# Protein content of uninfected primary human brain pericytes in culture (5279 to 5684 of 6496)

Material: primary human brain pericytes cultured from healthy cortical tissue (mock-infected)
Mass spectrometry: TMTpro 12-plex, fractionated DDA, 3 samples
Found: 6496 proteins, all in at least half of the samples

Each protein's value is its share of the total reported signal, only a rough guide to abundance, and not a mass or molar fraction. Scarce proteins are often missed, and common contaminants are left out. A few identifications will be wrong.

| Symbol | Protein | Abundance (ppm) |
| --- | --- | --- |
| KIF15 | Kinesin-like protein KIF15 | 6.6 |
| SIPA1 | Signal-induced proliferation-associated protein 1 | 6.6 |
| LDB1 | LIM domain-binding protein 1 | 6.6 |
| NFYB | Nuclear transcription factor Y subunit beta | 6.6 |
| BSDC1 | BSD domain-containing protein 1 | 6.6 |
| ITFG2 | KICSTOR complex protein ITFG2 | 6.6 |
| INO80 | Chromatin-remodeling ATPase INO80 | 6.6 |
| MARK2 | Serine/threonine-protein kinase MARK2 | 6.6 |
| RPS6KB1 | Ribosomal protein S6 kinase beta-1 | 6.6 |
| TDP1 | Tyrosyl-DNA phosphodiesterase 1 | 6.6 |
| NDUFA3 | NADH dehydrogenase [ubiquinone] 1 alpha subcomplex subunit 3 | 6.6 |
| RNASET2 | Ribonuclease T2 | 6.6 |
| TTI1 | TELO2-interacting protein 1 homolog | 6.6 |
| KHDC4 | KH homology domain-containing protein 4 | 6.5 |
| TAMM41 | Phosphatidate cytidylyltransferase, mitochondrial | 6.5 |
| TBC1D24 | TBC1 domain family member 24 | 6.5 |
| MACROD1 | ADP-ribose glycohydrolase MACROD1 | 6.5 |
| CKS1B | Cyclin-dependent kinases regulatory subunit 1 | 6.5 |
| AZI2 | 5-azacytidine-induced protein 2 | 6.5 |
| ZBTB16 | Zinc finger and BTB domain-containing protein 16 | 6.5 |
| C6orf120 | UPF0669 protein C6orf120 | 6.5 |
| TIMM10 | Mitochondrial import inner membrane translocase subunit Tim10 | 6.5 |
| SAP30L | Histone deacetylase complex subunit SAP30L | 6.5 |
| NRF1 | Nuclear respiratory factor 1 | 6.5 |
| UBL3 | Ubiquitin-like protein 3 | 6.5 |
| RPS19BP1 | Active regulator of SIRT1 | 6.5 |
| E2F5 | Transcription factor E2F5 | 6.4 |
| TLE5 | TLE family member 5 | 6.4 |
| DAXX | Death domain-associated protein 6 | 6.4 |
| BLTP3B | Bridge-like lipid transfer protein family member 3B | 6.4 |
| INTS8 | Integrator complex subunit 8 | 6.4 |
| TBC1D1 | TBC1 domain family member 1 | 6.4 |
| ARHGAP21 | Rho GTPase-activating protein 21 | 6.4 |
| PCIF1 | mRNA (2'-O-methyladenosine-N(6)-)-methyltransferase | 6.4 |
| CES2 | Cocaine esterase | 6.4 |
| TMOD2 | Tropomodulin-2 | 6.4 |
| CLEC16A | Protein CLEC16A | 6.4 |
| ABHD6 | Monoacylglycerol lipase ABHD6 | 6.4 |
| ALG11 | GDP-Man:Man(3)GlcNAc(2)-PP-Dol alpha-1,2-mannosyltransferase | 6.4 |
| SLBP | Histone RNA hairpin-binding protein | 6.3 |
| RNF2 | E3 ubiquitin-protein ligase RING2 | 6.3 |
| USP32 | Ubiquitin carboxyl-terminal hydrolase 32 | 6.3 |
| IRAK4 | Interleukin-1 receptor-associated kinase 4 | 6.3 |
| RFT1 | Man(5)GlcNAc(2)-PP-dolichol translocation protein RFT1 | 6.3 |
| ACAP1 | Arf-GAP with coiled-coil, ANK repeat and PH domain-containing protein 1 | 6.3 |
| DYRK1A | Dual specificity tyrosine-phosphorylation-regulated kinase 1A | 6.3 |
| MINDY3 | Ubiquitin carboxyl-terminal hydrolase MINDY-3 | 6.3 |
| CKAP2 | Cytoskeleton-associated protein 2 | 6.3 |
| STARD5 | StAR-related lipid transfer protein 5 | 6.3 |
| AP1G2 | AP-1 complex subunit gamma-like 2 | 6.3 |
| RNF220 | E3 ubiquitin-protein ligase RNF220 | 6.3 |
| ZNRD2 | Protein ZNRD2 | 6.3 |
| CD99L2 | CD99 antigen-like protein 2 | 6.3 |
| CCND1 | G1/S-specific cyclin-D1 | 6.3 |
| P3H2 | Prolyl 3-hydroxylase 2 | 6.3 |
| MTMR2 | Phosphatidylinositol-3,5-bisphosphate 3-phosphatase MTMR2 | 6.3 |
| KNTC1 | Kinetochore-associated protein 1 | 6.3 |
| RXRB | Retinoic acid receptor RXR-beta | 6.3 |
| TMEM9 | Proton-transporting V-type ATPase complex assembly regulator TMEM9 | 6.3 |
| MYO18B | Unconventional myosin-XVIIIb | 6.3 |
| EPHB6 | Ephrin type-B receptor 6 | 6.3 |
| IL1R1 | Interleukin-1 receptor type 1 | 6.3 |
| NT5C3B | 7-methylguanosine phosphate-specific 5'-nucleotidase | 6.2 |
| ELL | RNA polymerase II elongation factor ELL | 6.2 |
| SIRT1 | NAD-dependent protein deacetylase sirtuin-1 | 6.2 |
| DMAC2 | Distal membrane-arm assembly complex protein 2 | 6.2 |
| SLC35E1 | Solute carrier family 35 member E1 | 6.2 |
| LRRC1 | Leucine-rich repeat-containing protein 1 | 6.2 |
| C1orf174 | UPF0688 protein C1orf174 | 6.2 |
| CRBN | Protein cereblon | 6.2 |
| TMEM184C | Transmembrane protein 184C | 6.2 |
| COX16 | Cytochrome c oxidase assembly protein COX16 homolog, mitochondrial | 6.2 |
| MTM1 | Myotubularin | 6.2 |
| FAM161A | Protein FAM161A | 6.2 |
| WAC | WW domain-containing adapter protein with coiled-coil | 6.2 |
| FARS2 | Phenylalanine--tRNA ligase, mitochondrial | 6.2 |
| GPATCH11 | G patch domain-containing protein 11 | 6.2 |
| NUP42 | Nucleoporin NUP42 | 6.2 |
| ARL2BP | ADP-ribosylation factor-like protein 2-binding protein | 6.2 |
| AMOTL2 | Angiomotin-like protein 2 | 6.2 |
| PRKAR1B | cAMP-dependent protein kinase type I-beta regulatory subunit | 6.2 |
| ATXN3 | Ataxin-3 | 6.2 |
| RPIA | Ribose-5-phosphate isomerase | 6.2 |
| DDX28 | Probable ATP-dependent RNA helicase DDX28 | 6.1 |
| MED12 | Mediator of RNA polymerase II transcription subunit 12 | 6.1 |
| TANGO2 | Transport and Golgi organization protein 2 homolog | 6.1 |
| RAF1 | RAF proto-oncogene serine/threonine-protein kinase | 6.1 |
| TTC27 | Tetratricopeptide repeat protein 27 | 6.1 |
| PCYOX1L | Prenylcysteine oxidase 1-like | 6.1 |
| C3orf38 | Uncharacterized protein C3orf38 | 6.1 |
| CACUL1 | CDK2-associated and cullin domain-containing protein 1 | 6.1 |
| TUBGCP4 | Gamma-tubulin complex component 4 | 6.1 |
| SMDT1 | Essential MCU regulator, mitochondrial | 6.1 |
| SMAD2 | Mothers against decapentaplegic homolog 2 | 6.1 |
| MST1R | Macrophage-stimulating protein receptor | 6.1 |
| BNIP3L | BCL2/adenovirus E1B 19 kDa protein-interacting protein 3-like | 6.1 |
| CORO2A | Coronin-2A | 6.1 |
| EVC | EvC complex member EVC | 6.1 |
| CPEB4 | Cytoplasmic polyadenylation element-binding protein 4 | 6 |
| SLC4A2 | Anion exchange protein 2 | 6 |
| BCAR3 | Breast cancer anti-estrogen resistance protein 3 | 6 |
| CERCAM | Inactive glycosyltransferase 25 family member 3 | 6 |
| HMGCS1 | Hydroxymethylglutaryl-CoA synthase, cytoplasmic | 6 |
| P4HTM | Transmembrane prolyl 4-hydroxylase | 6 |
| L1RE1 | LINE-1 retrotransposable element ORF1 protein | 6 |
| ZFYVE21 | Zinc finger FYVE domain-containing protein 21 | 6 |
| NANP | N-acylneuraminate-9-phosphatase | 6 |
| LAPTM4A | Lysosomal-associated transmembrane protein 4A | 6 |
| FBH1 | F-box DNA helicase 1 | 6 |
| WDR83 | WD repeat domain-containing protein 83 | 6 |
| ZNF358 | Zinc finger protein 358 | 6 |
| POP5 | Ribonuclease P/MRP protein subunit POP5 | 6 |
| CNOT11 | CCR4-NOT transcription complex subunit 11 | 6 |
| NADK | NAD kinase | 6 |
| TRIM14 | Tripartite motif-containing protein 14 | 6 |
| ACTBL2 | Beta-actin-like protein 2 | 6 |
| WDR47 | WD repeat-containing protein 47 | 6 |
| MEN1 | Menin | 5.9 |
| VAMP8 | Vesicle-associated membrane protein 8 | 5.9 |
| ACTR8 | Actin-related protein 8 | 5.9 |
| USP22 | Ubiquitin carboxyl-terminal hydrolase 22 | 5.9 |
| CUSTOS | Protein CUSTOS | 5.9 |
| BRPF1 | Peregrin | 5.9 |
| FCHO2 | F-BAR domain only protein 2 | 5.9 |
| ANKRD52 | Serine/threonine-protein phosphatase 6 regulatory ankyrin repeat subunit C | 5.9 |
| SBNO1 | Protein strawberry notch homolog 1 | 5.9 |
| SENP8 | Sentrin-specific protease 8 | 5.9 |
| DVL2 | Segment polarity protein dishevelled homolog DVL-2 | 5.9 |
| SPTBN5 | Spectrin beta chain, non-erythrocytic 5 | 5.9 |
| CHRAC1 | Chromatin accessibility complex protein 1 | 5.9 |
| MCL1 | Induced myeloid leukemia cell differentiation protein Mcl-1 | 5.8 |
| ZNF800 | Zinc finger protein 800 | 5.8 |
| TPST1 | Protein-tyrosine sulfotransferase 1 | 5.8 |
| MKLN1 | Muskelin | 5.8 |
| UBR2 | E3 ubiquitin-protein ligase UBR2 | 5.8 |
| SMARCD1 | SWI/SNF-related matrix-associated actin-dependent regulator of chromatin subfamily D member 1 | 5.8 |
| DLGAP5 | Disks large-associated protein 5 | 5.8 |
| RAB11A | Ras-related protein Rab-11A | 5.8 |
| PDLIM2 | PDZ and LIM domain protein 2 | 5.8 |
| MED4 | Mediator of RNA polymerase II transcription subunit 4 | 5.8 |
| LEPROT | Leptin receptor gene-related protein | 5.8 |
| RANGRF | Ran guanine nucleotide release factor | 5.8 |
| MYH2 | Myosin-2 | 5.8 |
| LTBP3 | Latent-transforming growth factor beta-binding protein 3 | 5.7 |
| KTI12 | Protein KTI12 homolog | 5.7 |
| DCBLD1 | Discoidin, CUB and LCCL domain-containing protein 1 | 5.7 |
| BAG1 | BAG family molecular chaperone regulator 1 | 5.7 |
| KDM4B | Lysine-specific demethylase 4B | 5.7 |
| MSL1 | Male-specific lethal 1 homolog | 5.7 |
| TATDN3 | Deoxyribonuclease TATDN3 | 5.7 |
| IFITM3 | Interferon-induced transmembrane protein 3 | 5.7 |
| ASF1B | Histone chaperone ASF1B | 5.7 |
| SPDL1 | Protein Spindly | 5.7 |
| GIGYF1 | GRB10-interacting GYF protein 1 | 5.7 |
| NCK2 | Cytoplasmic protein NCK2 | 5.7 |
| TMEM222 | Transmembrane protein 222 | 5.7 |
| ARIH2 | E3 ubiquitin-protein ligase ARIH2 | 5.7 |
| ZZZ3 | ZZ-type zinc finger-containing protein 3 | 5.7 |
| NUDT4B | Diphosphoinositol polyphosphate phosphohydrolase NUDT4B | 5.7 |
| KCT2 | Keratinocyte-associated transmembrane protein 2 | 5.7 |
| CLN3 | Battenin | 5.7 |
| KIAA1191 | Putative monooxygenase p33MONOX | 5.7 |
| RAB6C | Ras-related protein Rab-6C | 5.6 |
| SUSD5 | Sushi domain-containing protein 5 | 5.6 |
| ERI1 | 3'-5' exoribonuclease 1 | 5.6 |
| UXT | Protein UXT | 5.6 |
| RHBDF2 | Inactive rhomboid protein 2 | 5.6 |
| AFAP1L1 | Actin filament-associated protein 1-like 1 | 5.6 |
| CUX2 | Homeobox protein cut-like 2 | 5.6 |
| CHST3 | Carbohydrate sulfotransferase 3 | 5.6 |
| THG1L | Probable tRNA(His) guanylyltransferase | 5.6 |
| RSBN1L | Lysine-specific demethylase RSBN1L | 5.6 |
| C1S | Complement C1s subcomponent | 5.6 |
| SGF29 | SAGA-associated factor 29 | 5.6 |
| QPCTL | Glutaminyl-peptide cyclotransferase-like protein | 5.6 |
| GXYLT1 | Glucoside xylosyltransferase 1 | 5.6 |
| RELL1 | RELT-like protein 1 | 5.6 |
| HDAC5 | Histone deacetylase 5 | 5.5 |
| ZBTB7A | Zinc finger and BTB domain-containing protein 7A | 5.5 |
| BUD13 | BUD13 homolog | 5.5 |
| TMEM68 | DGAT1/2-independent enzyme synthesizing storage lipids | 5.5 |
| TARBP2 | RISC-loading complex subunit TARBP2 | 5.5 |
| HMGN5 | High mobility group nucleosome-binding domain-containing protein 5 | 5.5 |
| PUS10 | tRNA pseudouridine synthase Pus10 | 5.5 |
| SRCAP | Helicase SRCAP | 5.5 |
| TP53BP2 | Apoptosis-stimulating of p53 protein 2 | 5.5 |
| GPRIN1 | G protein-regulated inducer of neurite outgrowth 1 | 5.5 |
| NAT1 | Arylamine N-acetyltransferase 1 | 5.5 |
| LDLRAP1 | Low density lipoprotein receptor adapter protein 1 | 5.5 |
| PLEKHA6 | Pleckstrin homology domain-containing family A member 6 | 5.5 |
| FERMT1 | Fermitin family homolog 1 | 5.5 |
| GGA1 | ADP-ribosylation factor-binding protein GGA1 | 5.5 |
| UBE2F | NEDD8-conjugating enzyme UBE2F | 5.4 |
| NBEAL1 | Neurobeachin-like protein 1 | 5.4 |
| ANKRD50 | Ankyrin repeat domain-containing protein 50 | 5.4 |
| LMCD1 | LIM and cysteine-rich domains protein 1 | 5.4 |
| PRKRIP1 | PRKR-interacting protein 1 | 5.4 |
| ZNF706 | Zinc finger protein 706 | 5.4 |
| MAD2L1BP | MAD2L1-binding protein | 5.4 |
| CTNNA2 | Catenin alpha-2 | 5.4 |
| HCN3 | Potassium/sodium hyperpolarization-activated cyclic nucleotide-gated channel 3 | 5.4 |
| LIAS | Lipoyl synthase, mitochondrial | 5.4 |
| KLHL22 | Kelch-like protein 22 | 5.4 |
| ALDH1A2 | Retinal dehydrogenase 2 | 5.4 |
| PCDH9 | Protocadherin-9 | 5.4 |
| NAALAD2 | N-acetylated-alpha-linked acidic dipeptidase 2 | 5.4 |
| TAF9 | Transcription initiation factor TFIID subunit 9 | 5.4 |
| MYH7 | Myosin-7 | 5.4 |
| ABAT | 4-aminobutyrate aminotransferase, mitochondrial | 5.3 |
| CDCP1 | CUB domain-containing protein 1 | 5.3 |
| MADD | MAP kinase-activating death domain protein | 5.3 |
| ARV1 | Protein ARV1 | 5.3 |
| MED8 | Mediator of RNA polymerase II transcription subunit 8 | 5.3 |
| STXBP4 | Syntaxin-binding protein 4 | 5.3 |
| POLR3GL | DNA-directed RNA polymerase III subunit RPC7-like | 5.3 |
| PTPRS | Receptor-type tyrosine-protein phosphatase S | 5.3 |
| NSMCE4A | Non-structural maintenance of chromosomes element 4 homolog A | 5.3 |
| TOR3A | Torsin-3A | 5.3 |
| ARAP3 | Arf-GAP with Rho-GAP domain, ANK repeat and PH domain-containing protein 3 | 5.3 |
| DOHH | Deoxyhypusine hydroxylase | 5.3 |
| CEP44 | Centrosomal protein of 44 kDa | 5.3 |
| KAT8 | Histone acetyltransferase KAT8 | 5.3 |
| FAM133B | Protein FAM133B | 5.3 |
| CNST | Consortin | 5.3 |
| GMEB2 | Glucocorticoid modulatory element-binding protein 2 | 5.3 |
| MT1E | Metallothionein-1E | 5.3 |
| SHPK | Sedoheptulokinase | 5.3 |
| RALGPS2 | Ras-specific guanine nucleotide-releasing factor RalGPS2 | 5.3 |
| NSMAF | Protein FAN | 5.2 |
| ADGRL2 | Adhesion G protein-coupled receptor L2 | 5.2 |
| TK2 | Thymidine kinase 2, mitochondrial | 5.2 |
| PIK3R2 | Phosphatidylinositol 3-kinase regulatory subunit beta | 5.2 |
| METTL13 | eEF1A lysine and N-terminal methyltransferase | 5.2 |
| GDAP2 | Ganglioside-induced differentiation-associated protein 2 | 5.2 |
| STS | Steryl-sulfatase | 5.2 |
| SETX | Probable helicase senataxin | 5.2 |
| LGALS7 | Galectin-7 | 5.2 |
| LRRC8C | Volume-regulated anion channel subunit LRRC8C | 5.2 |
| NEDD4L | E3 ubiquitin-protein ligase NEDD4-like | 5.2 |
| USF1 | Upstream stimulatory factor 1 | 5.2 |
| CIC | Protein capicua homolog | 5.2 |
| ATN1 | Atrophin-1 | 5.2 |
| RASSF1 | Ras association domain-containing protein 1 | 5.2 |
| TECPR2 | Tectonin beta-propeller repeat-containing protein 2 | 5.2 |
| KMT2E | Inactive histone-lysine N-methyltransferase 2E | 5.2 |
| MYL1 | Myosin light chain 1/3, skeletal muscle isoform | 5.1 |
| FDX2 | Ferredoxin-2, mitochondrial | 5.1 |
| SZRD1 | SUZ RNA-binding domain-containing | 5.1 |
| ZER1 | Protein zer-1 homolog | 5.1 |
| ZNF428 | Zinc finger protein 428 | 5.1 |
| USP20 | Ubiquitin carboxyl-terminal hydrolase 20 | 5.1 |
| MROH1 | Maestro heat-like repeat-containing protein family member 1 | 5.1 |
| IGFBP3 | Insulin-like growth factor-binding protein 3 | 5.1 |
| MICAL2 | [F-actin]-monooxygenase MICAL2 | 5.1 |
| CHAC2 | Glutathione-specific gamma-glutamylcyclotransferase 2 | 5.1 |
| ALDH5A1 | Succinate-semialdehyde dehydrogenase, mitochondrial | 5.1 |
| RIPK2 | Receptor-interacting serine/threonine-protein kinase 2 | 5.1 |
| TMCC1 | Transmembrane and coiled-coil domains protein 1 | 5.1 |
| GOLGA6L6 | Golgin subfamily A member 6-like protein 6 | 5.1 |
| ATP9B | Probable phospholipid-transporting ATPase IIB | 5.1 |
| CREBBP | CREB-binding protein | 5.1 |
| REL | Proto-oncogene c-Rel | 5 |
| RRAGB | Ras-related GTP-binding protein B | 5 |
| COA1 | Cytochrome c oxidase assembly factor 1 homolog | 5 |
| RCC1L | RCC1-like G exchanging factor-like protein | 5 |
| TEFM | Transcription elongation factor, mitochondrial | 5 |
| GMEB1 | Glucocorticoid modulatory element-binding protein 1 | 5 |
| HSPA1L | Heat shock 70 kDa protein 1-like | 5 |
| HAUS5 | HAUS augmin-like complex subunit 5 | 5 |
| TMUB2 | Transmembrane and ubiquitin-like domain-containing protein 2 | 5 |
| AMFR | E3 ubiquitin-protein ligase AMFR | 5 |
| GPAT4 | Glycerol-3-phosphate acyltransferase 4 | 5 |
| VPS72 | Vacuolar protein sorting-associated protein 72 homolog | 5 |
| TLK2 | Serine/threonine-protein kinase tousled-like 2 | 5 |
| R3HDM4 | R3H domain-containing protein 4 | 4.9 |
| ARK2N | Protein ARK2N | 4.9 |
| S100A3 | Protein S100-A3 | 4.9 |
| ZNF618 | Zinc finger protein 618 | 4.9 |
| ZKSCAN1 | Zinc finger protein with KRAB and SCAN domains 1 | 4.9 |
| UPRT | Uracil phosphoribosyltransferase homolog | 4.9 |
| ITGB3 | Integrin beta-3 | 4.9 |
| MTMR12 | Myotubularin-related protein 12 | 4.9 |
| PIGQ | Phosphatidylinositol N-acetylglucosaminyltransferase subunit Q | 4.9 |
| ANKRD13A | Ankyrin repeat domain-containing protein 13A | 4.9 |
| BMP2K | BMP-2-inducible protein kinase | 4.9 |
| NBR1 | Next to BRCA1 gene 1 protein | 4.9 |
| EED | Polycomb protein EED | 4.9 |
| FAM8A1 | Protein FAM8A1 | 4.9 |
| CDH4 | Cadherin-4 | 4.9 |
| ELP4 | Elongator complex protein 4 | 4.9 |
| MBIP | MAP3K12-binding inhibitory protein 1 | 4.9 |
| GGA2 | ADP-ribosylation factor-binding protein GGA2 | 4.9 |
| ACTR5 | Actin-related protein 5 | 4.9 |
| SIN3B | Paired amphipathic helix protein Sin3b | 4.9 |
| KIF1C | Kinesin-like protein KIF1C | 4.9 |
| PET100 | Protein PET100 homolog, mitochondrial | 4.9 |
| PARG | Poly(ADP-ribose) glycohydrolase | 4.8 |
| LRIF1 | Ligand-dependent nuclear receptor-interacting factor 1 | 4.8 |
| SP140L | Nuclear body protein SP140-like protein | 4.8 |
| GNA14 | Guanine nucleotide-binding protein subunit alpha-14 | 4.8 |
| OSGEPL1 | tRNA N6-adenosine threonylcarbamoyltransferase, mitochondrial | 4.8 |
| HPS5 | BLOC-2 complex member HPS5 | 4.8 |
| RIOK1 | Serine/threonine-protein kinase RIO1 | 4.8 |
| ASAP3 | Arf-GAP with SH3 domain, ANK repeat and PH domain-containing protein 3 | 4.8 |
| FXR2 | RNA-binding protein FXR2 | 4.8 |
| RIC8B | Chaperone Ric-8B | 4.8 |
| SAA2 | Serum amyloid A-2 protein | 4.8 |
| PCLO | Protein piccolo | 4.8 |
| AGPAT4 | 1-acyl-sn-glycerol-3-phosphate acyltransferase delta | 4.8 |
| FAM3A | Protein FAM3A | 4.8 |
| ANAPC4 | Anaphase-promoting complex subunit 4 | 4.8 |
| KIFAP3 | Kinesin-associated protein 3 | 4.8 |
| CA13 | Carbonic anhydrase 13 | 4.8 |
| WDR53 | WD repeat-containing protein 53 | 4.8 |
| HEATR5A | HEAT repeat-containing protein 5A | 4.8 |
| IFT140 | Intraflagellar transport protein 140 homolog | 4.8 |
| GHDC | GH3 domain-containing protein | 4.8 |
| MT1F | Metallothionein-1F | 4.7 |
| ING2 | Inhibitor of growth protein 2 | 4.7 |
| GABPB1 | GA-binding protein subunit beta-1 | 4.7 |
| URB2 | Unhealthy ribosome biogenesis protein 2 homolog | 4.7 |
| SLC7A5 | Large neutral amino acids transporter small subunit 1 | 4.7 |
| TMED8 | Protein TMED8 | 4.7 |
| ABL1 | Tyrosine-protein kinase ABL1 | 4.7 |
| LAMA1 | Laminin subunit alpha-1 | 4.7 |
| UBE3B | Ubiquitin-protein ligase E3B | 4.7 |
| MTRF1L | Peptide chain release factor 1-like, mitochondrial | 4.7 |
| TUBAL3 | Tubulin alpha chain-like 3 | 4.7 |
| APLF | Aprataxin and PNK-like factor | 4.7 |
| HSP90AA2P | Heat shock protein HSP 90-alpha A2 | 4.7 |
| PPARG | Peroxisome proliferator-activated receptor gamma | 4.7 |
| QTRT2 | Queuine tRNA-ribosyltransferase accessory subunit 2 | 4.7 |
| PPP4R3B | Serine/threonine-protein phosphatase 4 regulatory subunit 3B | 4.7 |
| MTMR3 | Phosphatidylinositol-3,5-bisphosphate 3-phosphatase MTMR3 | 4.7 |
| VARS2 | Valine--tRNA ligase, mitochondrial | 4.7 |
| CBL | E3 ubiquitin-protein ligase CBL | 4.7 |
| IFITM1 | Interferon-induced transmembrane protein 1 | 4.7 |
| TLE3 | Transducin-like enhancer protein 3 | 4.6 |
| STAT5B | Signal transducer and activator of transcription 5B | 4.6 |
| APOBEC3F | DNA dC->dU-editing enzyme APOBEC-3F | 4.6 |
| MTA3 | Metastasis-associated protein MTA3 | 4.6 |
| ZNF845 | Zinc finger protein 845 | 4.6 |
| APOL1 | Apolipoprotein L1 | 4.6 |
| RHBDD1 | Rhomboid-related protein 4 | 4.6 |
| MED23 | Mediator of RNA polymerase II transcription subunit 23 | 4.6 |
| BACC1 | BPTF-associated chromatin complex component 1 | 4.6 |
| RILPL2 | RILP-like protein 2 | 4.6 |
| FAM210A | Protein FAM210A | 4.6 |
| EPG5 | Ectopic P granules protein 5 homolog | 4.6 |
| USF2 | Upstream stimulatory factor 2 | 4.6 |
| GRAMD2B | GRAM domain-containing protein 2B | 4.6 |
| PAK1 | Serine/threonine-protein kinase PAK 1 | 4.6 |
| PJA2 | E3 ubiquitin-protein ligase Praja-2 | 4.6 |
| RECK | Reversion-inducing cysteine-rich protein with Kazal motifs | 4.6 |
| HACD4 | Very-long-chain (3R)-3-hydroxyacyl-CoA dehydratase 4 | 4.6 |
| NSUN5 | 28S rRNA (cytosine-C(5))-methyltransferase | 4.5 |
| SUCO | SUN domain-containing ossification factor | 4.5 |
| PPTC7 | Protein phosphatase PTC7 homolog | 4.5 |
| KATNA1 | Katanin p60 ATPase-containing subunit A1 | 4.5 |
| NRBP2 | Nuclear receptor-binding protein 2 | 4.5 |
| CUL7 | Cullin-7 | 4.5 |
| CDC42EP2 | Cdc42 effector protein 2 | 4.5 |
| KLHDC8B | Kelch domain-containing protein 8B | 4.5 |
| EPPK1 | Epiplakin | 4.5 |
| ETFRF1 | Electron transfer flavoprotein regulatory factor 1 | 4.5 |
| SPICE1 | Spindle and centriole-associated protein 1 | 4.5 |
| USP35 | Ubiquitin carboxyl-terminal hydrolase 35 | 4.5 |
| TCF20 | Transcription factor 20 | 4.5 |
| INO80C | INO80 complex subunit C | 4.5 |
| CNOT6 | CCR4-NOT transcription complex subunit 6 | 4.5 |
| ARRB1 | Beta-arrestin-1 | 4.5 |
| AMDHD2 | N-acetylglucosamine-6-phosphate deacetylase | 4.5 |
| CKMT1A | Creatine kinase U-type, mitochondrial | 4.5 |
| PHYKPL | 5-phosphohydroxy-L-lysine phospho-lyase | 4.5 |
| AHR | Aryl hydrocarbon receptor | 4.5 |
| TMEM115 | Transmembrane protein 115 | 4.5 |
| NIN | Ninein | 4.4 |
| PRPF18 | Pre-mRNA-splicing factor 18 | 4.4 |
| HAUS7 | HAUS augmin-like complex subunit 7 | 4.4 |
| STK17B | Serine/threonine-protein kinase 17B | 4.4 |
| RBM4B | RNA-binding protein 4B | 4.4 |
| XYLT1 | Xylosyltransferase 1 | 4.4 |
| SLC25A40 | Mitochondrial glutathione transporter SLC25A40 | 4.4 |
| KIF2C | Kinesin-like protein KIF2C | 4.4 |
| TRMT10A | tRNA methyltransferase 10 homolog A | 4.4 |
| SELENOH | Selenoprotein H | 4.4 |
| KRIT1 | Krev interaction trapped protein 1 | 4.4 |
| PDSS2 | All trans-polyprenyl-diphosphate synthase PDSS2 | 4.4 |
| GPAM | Glycerol-3-phosphate acyltransferase 1, mitochondrial | 4.4 |
| MAEA | E3 ubiquitin-protein transferase MAEA | 4.4 |
| TMEM100 | Transmembrane protein 100 | 4.4 |
| OCC1 | Overexpressed in colon carcinoma 1 protein | 4.4 |
| BLOC1S6 | Biogenesis of lysosome-related organelles complex 1 subunit 6 | 4.4 |
| TPRKB | EKC/KEOPS complex subunit TPRKB | 4.4 |
| TCF12 | Transcription factor 12 | 4.4 |
| PIKFYVE | 1-phosphatidylinositol 3-phosphate 5-kinase | 4.4 |
| REEP4 | Receptor expression-enhancing protein 4 | 4.4 |
| COMMD6 | COMM domain-containing protein 6 | 4.4 |
| TMSB4X | Thymosin beta-4 | 4.4 |
| TUBGCP6 | Gamma-tubulin complex component 6 | 4.4 |
| RREB1 | Ras-responsive element-binding protein 1 | 4.4 |
| HAUS1 | HAUS augmin-like complex subunit 1 | 4.4 |
| RPAP1 | RNA polymerase II-associated protein 1 | 4.4 |
| SGCE | Epsilon-sarcoglycan | 4.3 |
| NFATC2IP | NFATC2-interacting protein | 4.3 |
| PUS3 | tRNA pseudouridine(38/39) synthase | 4.3 |